**Mus musculus F-box/WD repeat-containing protein 8 (Fbxw8)**

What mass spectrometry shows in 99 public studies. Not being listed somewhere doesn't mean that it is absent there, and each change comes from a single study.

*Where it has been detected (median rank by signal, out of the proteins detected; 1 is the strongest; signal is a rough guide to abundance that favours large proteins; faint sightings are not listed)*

  Hepa 1-6 cells	no. 240 of 7800 (1 study)
  fetal liver HSPCs	no. 1300 of 3800 (1 study)
  cardiac outflow tract	no. 1700 of 6200 (1 study)
  posterior presomitic mesoderm	no. 1900 of 7400 (1 study)
  somites	no. 2000 of 7500 (1 study)
  primary myoblasts	no. 1800 of 6000 (1 study)
  anterior presomitic mesoderm	no. 2100 of 7500 (1 study)
  mini-oocytes	no. 1900 of 6000 (1 study)
  head	no. 1800 of 5800 (1 study)
  embryo	no. 2000 of 5700 (1 study)
  CLU177 cells	no. 1700 of 4100 (1 study)
  embryo head	no. 2400 of 7400 (1 study)
  NIH-3T3 cells	no. 2300 of 6200 (2 studies, 1200 to 3300)
  muscle stem cells	no. 2500 of 6900 (1 study)
  fibroblasts	no. 2700 of 7900 (1 study)
  pancreatic epithelial cells	no. 2400 of 5400 (1 study)
  retinal progenitor cells	no. 2300 of 4700 (1 study)
  calvarial osteoblasts	no. 2300 of 4800 (1 study)
  C2C12 myotubes	no. 2500 of 5400 (2 studies, 1500 to 3500)
  spermatogonia	no. 3000 of 7300 (1 study)
  C2C12 cells	no. 3100 of 7200 (1 study)
  B16-F10 cells	no. 3100 of 7400 (1 study)
  NSC-34 cells	no. 2900 of 6300 (1 study)
  tenocytes	no. 3000 of 6200 (1 study)
  granulosa cells	no. 2100 of 3200 (1 study)
  MIN6 cells	no. 3500 of 8300 (1 study)
  spinal cord macrophages	no. 3500 of 8400 (1 study)
  embryonic fibroblasts	no. 3200 of 6700 (15 studies, middle half 2100 to 3500)
  cortical astrocytes	no. 3100 of 6500 (1 study)
  ovary	no. 3300 of 6900 (2 studies, 2600 to 4000)
  small cell lung cancer cells	no. 3000 of 5700 (1 study)
  neocortex	no. 3000 of 5100 (1 study)
  immortalized bone marrow-derived macrophages	no. 2900 of 4900 (1 study)
  mIMCD3 cells	no. 3200 of 5400 (1 study)
  podocytes	no. 3800 of 7400 (1 study)
  Neuro-2a cells	no. 3800 of 7200 (2 studies, 2600 to 4900)
  embryonic stem cells	no. 3600 of 6600 (10 studies, middle half 3300 to 4300)
  neural progenitor cells	no. 3700 of 6300 (1 study)
  activated CD4+ T cells	no. 3300 of 4800 (1 study)
  kidney	no. 4200 of 7500 (2 studies, 3000 to 5300)
  gastruloids	no. 3600 of 5500 (1 study)
  blood progenitor cells	no. 4600 of 8300 (1 study)
  B16 cells	no. 3800 of 5600 (1 study)
  CD8+ T cells	no. 4400 of 7700 (3 studies, 2800 to 5300)
  lung	no. 4300 of 7400 (2 studies, 3900 to 4800)
  E0771 cells	no. 3900 of 6000 (1 study)
  diaphragm	no. 4000 of 6100 (1 study)
  N9 microglia	no. 4200 of 6300 (1 study)
  Th2 cells	no. 4500 of 7200 (1 study)
  spermatocytes	no. 4700 of 7000 (1 study)
  spinal cord stem cell cultures	no. 5200 of 7700 (1 study)
  visceral adipose tissue	no. 5600 of 8700 (1 study)
  thoracic aorta	no. 5400 of 7900 (1 study)
  testis	no. 6000 of 9600 (2 studies, 4800 to 7100)
  subcutaneous adipose tissue	no. 5700 of 8700 (1 study)
  kidney glomerulus	no. 5800 of 8800 (1 study)
  primary neurons	no. 6000 of 9200 (1 study)

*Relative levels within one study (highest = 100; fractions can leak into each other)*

  fractions of neural stem cells: nucleus 100, cytosol 38, whole 36

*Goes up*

  Igf2 GGCT motif deletion vs wild type [C2C12 mouse myoblast cell lysates]: 2.2-fold
  serum/LIF steady state vs 2iL ground state [mouse E14Tg2a embryonic stem cells]: 1.7-fold (n=3)
  2iL to serum/LIF for 1 day vs 2iL [mouse E14Tg2a embryonic stem cells]: 1.7-fold (n=3)
  72 h vs 0 h [mouse embryonic stem cell-derived gastruloids]: 1.8-fold (n=3)
  96 h vs 0 h [mouse embryonic stem cell-derived gastruloids]: 1.7-fold (n=3)
  120 h vs 0 h [mouse embryonic stem cell-derived gastruloids]: 2.2-fold (n=3)
  Rbm20 R636Q knock-in vs wild type [NP-40 soluble fraction of left ventricles of 14-17 week old mice]: 1.4-fold (n=6)
  6-AN/Cys@ZIF-8 (24 h) vs untreated [mouse Hepa1-6 hepatoma cells]: 2.1-fold (n=4)
  Neisseria OMVs (50 µg/mL, 24 h) vs PBS [mouse macrophages in culture]: 2.1-fold (n=3)
  tirapazamine-resistant subline (kept in 5 µM tirapazamine) vs parental line [mouse MH22a hepatoma cells]: 1.4-fold (n=3)
  cerulein-induced acute pancreatitis vs sham [pancreas of mice]: 1.6-fold (n=6)

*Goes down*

  sorafenib vs DMSO [C2C12 mouse myotubes]: 2.8-fold (n=3)
  cycloheximide vs none, during 4.5 h anti-CD3 restimulation, wild type [in vitro activated cytotoxic T lymphocytes from mouse, maintained in IL-2]: 3.9-fold (n=4)
  cycloheximide vs none, during 4.5 h anti-CD3 restimulation, Usp30 knockout [in vitro activated cytotoxic T lymphocytes from mouse, maintained in IL-2]: 3.3-fold (n=4)
  200 nM halofuginone (5 h) vs untreated, in eIF2α A/A cells [mouse embryonic fibroblasts with non-phosphorylatable eIF2α (S51A, A/A)]: 1.3-fold (n=2)
  Clpp knockout vs control, both with non-targeting siRNA [immortalized mouse embryonic fibroblasts]: quantified only in control (n=3)
  Lonp1 siRNA knockdown (48 h) vs non-targeting siRNA [immortalized mouse embryonic fibroblasts]: quantified only in control (n=3)
  Clpp knockout plus Lonp1 knockdown vs control [immortalized mouse embryonic fibroblasts]: quantified only in control (n=3)
  4 weeks vs 1 week of age [kidney of C57BL/6J mice]: quantified only in 1 week (n=10)
  low arginine vs normal arginine medium, both with DMSO [mouse MBEC4 brain microvascular endothelial cells]: 1.7-fold (n=3)
  low arginine vs normal arginine medium, both with GCN2iB [mouse MBEC4 brain microvascular endothelial cells]: 1.5-fold (n=3)
  siRNA knockdown vs negative control siRNA [cultured NG2-positive pericytes from mouse skin]: 1.8-fold (n=3)
  zygotene vs leptotene spermatocytes [sorted male germ cells from mouse testis]: 4.8-fold (n=3)
  4 weeks vs 1 week of age [spleen of C57BL/6J mice]: quantified only in 1 week (n=10)

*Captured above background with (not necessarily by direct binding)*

  wild-type bait pull-down vs control pull-down [affinity pull-downs from cultured mouse cells]: quantified only in wild-type bait (n=3)
  C15-TurboID proximity labeling vs 802-TurboID control [streptavidin pull-downs from mouse cells expressing ectromelia virus C15 protein constructs]: 2.6-fold (n=5)
  HDAC6 pull-down in wild-type vs HDAC6 knockout cells, both infected with influenza A virus [anti-HDAC6 pull-downs from mouse fibroblast cells]: 7-fold (n=3)
  KLF5 antibody pull-down vs IgG control [anti-KLF5 and control IgG immunoprecipitations from mouse trophoblast stem cells]: quantified only in TSC KLF5 (n=3)

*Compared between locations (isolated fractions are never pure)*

  dorsal spinal cord vs dorsal root ganglia [Mus musculus]: 2.5-fold higher (n=6)
  GFP-positive vs reporter-negative cells [FACS-sorted cells from mouse embryonic stem cell-derived gastruloids]: 1.6-fold higher (n=3)
  RFP-positive vs reporter-negative cells [FACS-sorted cells from mouse embryonic stem cell-derived gastruloids]: 1.5-fold higher (n=3)
  nucleus vs whole cell input [mouse neural stem cells]: 2.8-fold higher (n=4)
  nucleus vs cytosol [mouse neural stem cells]: 2.7-fold higher (n=4)

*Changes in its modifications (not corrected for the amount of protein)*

  S84 phosphorylation (Q8BIA4): dexamethasone vs untreated, both insulin-stimulated [mouse 3T3-L1 adipocytes differentiated in culture]: 1.8-fold lower (n=4)
  S84 phosphorylation (Q8BIA4): Ybx1 shRNA knockdown vs non-targeting shRNA [mouse Ba/F3 pro-B cells expressing JAK2 V617F]: 1.6-fold higher (n=4)
  S86 phosphorylation (Q8BIA4): chronic insulin vs untreated, both insulin-stimulated [mouse 3T3-L1 adipocytes differentiated in culture]: 1.7-fold lower (n=4)
  S86 phosphorylation (Q8BIA4): dexamethasone vs untreated, both unstimulated [mouse 3T3-L1 adipocytes differentiated in culture]: 1.6-fold lower (n=4)
  S86 phosphorylation (Q8BIA4): 32 °C vs 37 °C, both in 350 mOsm/l medium [quiescent primary lung fibroblasts from mice, grown to confluence in culture]: 1.7-fold higher (n=2)